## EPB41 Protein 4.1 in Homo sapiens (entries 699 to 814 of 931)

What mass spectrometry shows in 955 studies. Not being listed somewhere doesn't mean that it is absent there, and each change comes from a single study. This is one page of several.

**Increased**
- type B3 thymoma vs type A thymoma, in human thymus tissue: quantified only in thymoma B3 (n=5)
- 2% DMSO vs N2B27 medium without DMSO, in human naive pluripotent stem cells differentiated in 2D culture toward trophectoderm: 1.6x
- U266 EVs vs MM.1s EVs, in extracellular vesicles from human U266 multiple myeloma cells vs extracellular vesicles from human MM.1s multiple myeloma cells: 6.2x (n=3)
- CPSF6 knockdown vs non-silencing control, both at 39 °C, in human U-2 OS osteosarcoma cells: 1.6x (n=4)
- TBXT-inhibiting DARPin D4 vs control DARPin E3_5, both with non-targeting sgRNA, in human UM-Chor1 chordoma cells expressing Cas9: 1.6x (n=3)
- reconditioning with whole blood vs decellularized, in tissue-engineered human veins: 3.4x (n=15)

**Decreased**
- adrenocortical tumour vs normal adrenal tissue, in adrenal gland tissue from children: 2.5x (n=32)
- EBV infection (2 days) vs uninfected, in primary B cells isolated from human peripheral blood and cultured: 1.7x (n=3)
- EBV infection (4 days) vs uninfected, in primary B cells isolated from human peripheral blood and cultured: 3.3x (n=3)
- EBV infection (7 days) vs uninfected, in primary B cells isolated from human peripheral blood and cultured: 4.5x (n=3)
- EBV infection (14 days) vs uninfected, in primary B cells isolated from human peripheral blood and cultured: 6.4x (n=3)
- EBV infection (28 days) vs uninfected, in primary B cells isolated from human peripheral blood and cultured: 8x (n=3)
- COVID-19 patients vs healthy controls, in high-abundance-protein-depleted serum from adult humans: 1.4x (n=7)
- bone marrow (immature) reticulocytes vs circulating reticulocytes, in human bone marrow reticulocytes vs human circulating reticulocytes isolated from peripheral blood: 2.2x (n=4)
- triple-negative breast tumor vs matched adjacent non-tumor tissue, in surgically resected breast tissue from patients with triple-negative breast cancer: 4.5x (n=9)
- doxycycline-induced EWSR1-ERG knockdown vs untreated, in human CHLA-25 Ewing sarcoma cells with doxycycline-inducible EWSR1-ERG shRNA: 1.8x (n=3)
- 96 h after BCR stimulation vs before stimulation, in primary chronic lymphocytic leukemia B cells from peripheral blood of patients, cultured ex vivo: 2x (n=6)
- colon tumour vs non-tumour mucosa, in extracellular vesicles isolated from the interstitium of human colon tissue: 2.7x (n=10)
- colorectal adenocarcinoma vs matched benign colonic mucosa, in colorectal adenocarcinoma tissue of colorectal cancer patients vs colonic mucosa of colorectal cancer patients: 2.4x (n=15)
- cortical organoids (IDMA medium) vs undifferentiated iPSCs, in 10-week cortical organoids differentiated from human induced pluripotent stem cells vs human induced pluripotent stem cells (UCLiOO017-A-1 line): 3.7x (n=3)
- cortical organoids (BrainPhys medium) vs undifferentiated iPSCs, in 10-week cortical organoids differentiated from human induced pluripotent stem cells vs human induced pluripotent stem cells (UCLiOO017-A-1 line): 4.4x (n=3)
- cysteine-free medium vs complete medium (24 h), in human HEK293T cells: 1.5x (n=4)
- MG132 vs DMSO in cysteine-free medium, in human HEK293T cells: 1.8x (n=4)
- ATG12 knockout vs wild type, in day-12 induced neurons derived from human H9 embryonic stem cells: 1.3x (n=3)
- day 60 vs day 5 of maturation, wild type, in human iPSC-derived cardiomyocytes: 6.1x (n=3)
- day 60 vs day 5 of maturation, cTnC D65A mutant, in human iPSC-derived cardiomyocytes: 7.4x (n=3)
- iPSC-derived endothelial cells (day 21) vs undifferentiated iPSCs, in human iPSC-derived endothelial cells vs human induced pluripotent stem cells: 4.1x (n=3)
- passage 0 vs day 17 of differentiation, in human induced pluripotent stem cells differentiated into keratinocytes in culture: 2.8x (n=5)
- HSV-1 (MOI 0.1, 5 days) vs mock infection, in human iPSC-derived (KOLF2.1J) neurons differentiated for 21 days: 1.5x (n=3)
- day 4 of differentiation vs day 0 iPSCs, in human Ff-I01 iPSCs differentiated into hepatocyte-like cells in 2D culture: 1.9x (n=2)
- day 13 of differentiation vs day 0 iPSCs, in human Ff-I01 iPSCs differentiated into hepatocyte-like cells in 2D culture: 1.7x (n=3)
- day 17 of differentiation vs day 0 iPSCs, in human Ff-I01 iPSCs differentiated into hepatocyte-like cells in 2D culture: 1.8x (n=2)
- day 21 of differentiation vs day 0 iPSCs, in human Ff-I01 iPSCs differentiated into hepatocyte-like cells in 2D culture: 2x (n=3)
- chronic BRAF-inhibitor resistant vs parental, both DMSO-treated, in human K029A melanoma cells: 3.4x (n=3)
- ATP6V1E1 knockdown vs non-targeting control, in lysosomes isolated by Lyso-IP from human K562 CRISPRi cells (total lysosomal extract): 2.3x (n=3)
- imatinib-resistant ImR vs parental K562, both drug-free, in human K562 chronic myeloid leukemia cells and their imatinib-resistant derivative ImR: 1.9x (n=4)
- severe alcohol-related hepatitis vs healthy liver, in RIPA-soluble protein fraction of human liver tissue: 3.5x (n=11)
- lung tumor vs normal tumor-adjacent tissue, in lung tissue of non-small cell lung cancer patients: 2.7x (n=25)
- squamous cell carcinoma vs adenocarcinoma, in early-stage non-small cell lung cancer tumours: 1.5x (n=32)
- doxycycline-induced CTTN knockdown vs uninduced, in Mel-167 circulating melanoma tumor cell line with doxycycline-inducible CTTN shRNA: 1.6x (n=3)
- doxycycline-induced EWSR1-FLI1 knockdown vs untreated, in human MHH-ES-1 Ewing sarcoma cells with doxycycline-inducible EWSR1-FLI1 shRNA: 1.7x (n=3)
- day 120 vs day 40 in hSYN1::dTomato+ neurons, in hSYN1::dTomato-positive cells FACS-sorted from telencephalic organoids grown from human H9 dual reporter stem cells: 1.7x (n=3)
- day 59 duct-like organoids vs day 13 pancreatic progenitors, in pancreatic cells differentiated in vitro from human embryonic stem cell line HUES8: 1.7x (n=3)
- 48 h after enzymatic dissociation vs undissociated monolayer, in human induced pluripotent stem cell-derived retinal pigment epithelium monolayers: 1.7x (n=3)
- enlarged cells vs contact-inhibited cells, both in palbociclib for 6 days, in human RPE1 cells arrested in G1 with palbociclib: 1.3x (n=3)
- 10 µM TBBPA vs DMSO (8 days), in in vitro differentiated human SGBS adipocytes: 1.8x (n=4)
- FT671 vs DMSO, undifferentiated, in human SH-SY5Y neuroblastoma cells: 1.8x (n=3)
- retinoic acid then retinoic acid plus TPA in 10% FBS for 6 days vs undifferentiated, in human SH-SY5Y neuroblastoma cells: 2x (n=3)
- retinoic acid then retinoic acid plus TPA in 3% FBS for 6 days vs undifferentiated, in human SH-SY5Y neuroblastoma cells: 1.9x (n=3)
- lesional vs normally looking skin of psoriasis patients, in skin biopsies of human volunteers and psoriasis patients: 1.8x (n=5)
- FB23-2 (8 µM, 24 h) vs DMSO, in patient-derived SU-DIPGXIII diffuse midline glioma cells: 1.6x (n=3)
- chronic vs acute stimulation at day 6, in in vitro stimulated primary human T cells: 2.4x (n=3)
- chronic vs acute stimulation at day 8, in in vitro stimulated primary human T cells: 4.5x (n=3)
- day 60 vs day 40, in intact dorsal forebrain-enriched telencephalic organoids grown from human H9 embryonic stem cells: 1.6x (n=3)
- day 90 vs day 60, in intact dorsal forebrain-enriched telencephalic organoids grown from human H9 embryonic stem cells: 1.3x (n=3)
- PMA-differentiated M0 macrophages vs undifferentiated THP-1 monocytes, in PMA-differentiated human THP-1 macrophages vs human THP-1 cells: 2.1x (n=3)
- 10 µM ALGERNON (72 h) vs untreated, in human U251 glioblastoma cells: 1.5x (n=3)
- olaparib vs DMSO, both ARH3 knockout with 90 min H2O2, in chromatin fraction of human U2OS ARH3 knockout cells: 1.5x (n=4)
- laminar vs oscillatory shear stress, in human umbilical vein endothelial cells (HUVEC) cultured under flow or static conditions: 1.6x (n=4)
- TA shRNA knockdown vs wild type (10 days), in human WaGa Merkel cell carcinoma cells: 1.5x (n=3)
- etoposide-resistant WERI-ETOR vs parental WERI-RB1, in human WERI-RB1 retinoblastoma cells: 3.1x (n=5)

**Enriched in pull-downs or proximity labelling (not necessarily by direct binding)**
- mycBirA*-Rab11a vs mycBirA* alone, in streptavidin pull-downs from human A2780 ovarian cancer cells expressing mycBirA*: 2x (n=4)
- wild-type KRAS PhastID pull-down vs no-bait control, in PhastID proximity-labeling streptavidin pull-downs from human A549 cells: 24x (n=3)
- KRAS G12C PhastID pull-down vs no-bait control, in PhastID proximity-labeling streptavidin pull-downs from human A549 cells: 26x (n=3)
- KRAS G12D PhastID pull-down vs no-bait control, in PhastID proximity-labeling streptavidin pull-downs from human A549 cells: 18x (n=3)
- KRAS G12V PhastID pull-down vs no-bait control, in PhastID proximity-labeling streptavidin pull-downs from human A549 cells: 11x (n=3)
- CD9-TurboID vs cytosolic TurboID, 30 min biotin, in streptavidin pull-downs of biotinylated proteins from CD9-knockout human A549 lung epithelial cells: 14x (n=3)
- nanoparticle set A enrichment vs no nanoparticles, in human cerebrospinal fluid peptides in the flow-through of mixed-mode anion exchange glycopeptide enrichment: 7.3x (n=2)
- biotin vs no biotin in MyrPalm-BirA* cells, in streptavidin pull-downs from human cells expressing MyrPalm-BirA*: quantified only in MyrPalm plus biotin (n=4)
- MyrPalm-BirA* with biotin vs non-targeted BirA*, in streptavidin pull-downs from human cells expressing MyrPalm-BirA* vs streptavidin pull-downs from human cells expressing BirA*: quantified only in MyrPalm plus biotin (n=3)
- biotin vs no biotin in MyrPalm-BirA* cells, in streptavidin pull-downs from sucrose-gradient fractions of human cells expressing MyrPalm-BirA*: quantified only in MyrPalm plus biotin (n=3)
- MyrPalm-BirA* with biotin vs non-targeted BirA*, in streptavidin pull-downs from sucrose-gradient fractions of human cells expressing MyrPalm-BirA* vs streptavidin pull-downs from sucrose-gradient fractions of human cells expressing BirA*: quantified only in MyrPalm plus biotin (n=2)
- TurboID-KCNK3 pull-down vs YFP or empty-vector control, in streptavidin pull-downs of biotinylated proteins from human cells expressing TurboID constructs: 2x (n=4)
- modified AMANZI A RNA pull-down vs sense control RNA pull-down, in RNA pull-downs from nuclear extract of human cultured cells: quantified only in AMANZI A modified (n=3)
- AMANZI G RNA pull-down vs sense control RNA pull-down, in RNA pull-downs from nuclear extract of human cultured cells: quantified only in AMANZI G (n=3)
- AXL-BirA* with doxycycline and biotin vs biotin only, in NeutrAvidin pull-downs from human H1299 cells carrying doxycycline-inducible AXL-BirA*-FLAG: quantified only in AXL BioID (n=3)
- AXL-BirA* with doxycycline and biotin vs doxycycline only, in NeutrAvidin pull-downs from human H1299 cells carrying doxycycline-inducible AXL-BirA*-FLAG: quantified only in AXL BioID (n=3)
- Kir2.1 wild-type BioID vs transmembrane control BioID, in BirA*-FLAG bait BioID streptavidin pull-downs from human Flp-In T-REx 293 cells: 6.4x (n=3)
- AXL-BirA-HA pull-down vs BirA-HA alone, both not stimulated, in BioID streptavidin pull-downs from human HEK293 cells: quantified only in AXL bait (n=3)
- AXL-BirA-HA pull-down vs BirA-HA alone, both stimulated with GAS6, in BioID streptavidin pull-downs from human HEK293 cells: quantified only in AXL bait GAS6 (n=3)
- TurboID-UPF3B wild type vs TurboID control, in proximity-labelled proteins in human Flp-In T-REx 293 UPF3B knockout cells: quantified only in UPF3B wild type (n=3)
- RNPS1 C-terminal deletion-TurboID vs NLS-TurboID control, in streptavidin pull-downs of biotinylated proteins from human HEK293 Flp-In T-REx cells expressing FLAG-TurboID constructs: quantified only in RNPS1 DelC (n=4)
- RNPS1 RRM-TurboID vs NLS-TurboID control, in streptavidin pull-downs of biotinylated proteins from human HEK293 Flp-In T-REx cells expressing FLAG-TurboID constructs: quantified only in RNPS1 RRM (n=4)
- TurboID-CFTR WT pull-down vs non-transfected cells, in streptavidin pull-downs of biotinylated proteins from human HEK293 cells: 37x (n=4)
- APEX-ABCC4 vs knockout cells without APEX construct, DMSO-treated, in streptavidin pull-downs of APEX-ABCC4 proximity labeling in ABCC4-knockout HEK293 cells: quantified only in ABCC4 DMSO (n=2)
- LYN-miniTurbo pull-down vs GFP-miniTurbo, both DMSO, in streptavidin pull-downs of miniTurbo proximity labelling in human Flp-In T-REx 293 cells: 7.8x (n=3)
- HDAC1-BirA* pull-down vs BirA*-NLS, in streptavidin pull-downs from human HEK293T cells transiently expressing BirA* fusion proteins: 3.3x (n=3)
- miniTurbo-CSNK1G1 (30 min biotin) vs miniTurbo-V5 alone (60 min biotin), in streptavidin pull-downs from human HEK293T cells: 120x (n=3)
- miniTurbo-CSNK1G2 (30 min biotin) vs miniTurbo-V5 alone (60 min biotin), in streptavidin pull-downs from human HEK293T cells: 81x (n=3)
- miniTurbo-CSNK1G3 (30 min biotin) vs miniTurbo-V5 alone (60 min biotin), in streptavidin pull-downs from human HEK293T cells: 84x (n=3)
- single-stranded DNA oligomer 033 pull-down vs beads only, in lysates of interferon-treated, differentiated HBV-replicating HepG2H1.3 cells, pulled down with streptavidin beads: quantified only in ssDNA 033 (n=4)
- single-stranded DNA oligomer 034 pull-down vs beads only, in lysates of interferon-treated, differentiated HBV-replicating HepG2H1.3 cells, pulled down with streptavidin beads: quantified only in ssDNA 034 (n=4)
- double-stranded DNA oligomer 033 pull-down vs beads only, in lysates of interferon-treated, differentiated HBV-replicating HepG2H1.3 cells, pulled down with streptavidin beads: quantified only in dsDNA 033 (n=4)
- Kv1.3-TurboID fusion pull-down vs non-TurboID control pull-down, in streptavidin pull-downs of biotinylated proteins from human Jurkat T cells: quantified only in Kv1.3-TurboID (n=3)
- UltraID-MALT1 wild type vs UltraID-P2A-MALT1 control, in streptavidin pull-downs of biotin-labelled proteins from MALT1-knockout Jurkat cells reconstituted with UltraID constructs: quantified only in UltraID-MALT1 wt (n=3)
- AXL-BirA-HA pull-down vs BirA-HA alone, both not stimulated, in BioID streptavidin pull-downs from human LN229 glioblastoma cells: quantified only in AXL bait (n=3)
- TYK2-TurboID vs TurboID-GFP-NES, both with IFN-α2 for 120 min, in streptavidin pull-downs of biotinylated proteins from human MRC-5/hTERT lung fibroblasts expressing TurboID fusions: quantified only in TYK2 120 min (n=3)
- BirA-KINDLIN3 vs wild type, both with biotin, in streptavidin pull-downs from human NB4 promyelocytic leukemia cells differentiated with ATRA for 7 days: 4.9x (n=3)
- BirA*-KRasG12V pull-down vs BirA* alone, cells on plastic dishes, in streptavidin pull-downs from a human pancreatic cell line (KP4, Suit-2 or h6c7) expressing BirA* constructs: 55x (n=3)
- miniTurbo-mCherry-p62 proximity labelling vs mCherry-p62 without miniTurbo, in streptavidin pull-downs of biotinylated proteins from human RPE1 cells stably expressing mCherry-p62: 2.3x (n=4)

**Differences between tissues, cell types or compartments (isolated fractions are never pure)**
- adipocyte-fraction EVs vs stromal vascular fraction EVs, in Homo sapiens extracellular vesicles: 2.4x higher (n=11)
- primary adipocytes vs stromal vascular fraction, in Homo sapiens: 4.6x lower (n=7)
- nucleus vs cytosol, resting cells, in Homo sapiens CD4+ T cells: 9.9x higher (n=3)
- membrane/organelle fraction vs cytosol, resting cells, in Homo sapiens CD4+ T cells: 3.4x higher (n=3)
- isolated cerebral vessels vs bulk cortical tissue, in cortical brain tissue of healthy adult humans: 3.3x higher (n=4)
- nucleus vs cytoplasm in mock-infected cells, in Homo sapiens cultured cells: 3.1x higher (n=4)
- fibroblastic foci vs IPF alveoli, in laser-capture microdissected formalin-fixed lung tissue from humans: 10x lower (n=12)
- fibroblasts vs iPSCs, in Homo sapiens: 3.1x lower (n=3)
- foreskin fibroblasts vs H9 embryonic stem cells, in Homo sapiens: 2.2x lower (n=3)
- foreskin fibroblasts vs HS980 embryonic stem cells, in Homo sapiens: 2.1x lower (n=3)
- plasma membrane vs crude membrane in HBMEC/ciB cells, in Homo sapiens HBMEC/ciB cells: 2x higher (n=3)
- plasma membrane vs crude membrane in hCMEC/D3 cells, in Homo sapiens hCMEC/D3 cells: 1.7x higher (n=3)
- nuclear fraction vs cytoplasmic fraction, in Homo sapiens HEK293F cells: 3.1x higher (n=4)
- hepatic stellate cells vs hepatocytes, in Homo sapiens: 46x lower (n=3)
- HepG2 cells vs PH5CH hepatocytes, in Homo sapiens: 4.9x higher (n=3)
- Huh-7 Lunet hepatoma cells vs HEK293 cells, in Homo sapiens: 2.8x lower (n=4)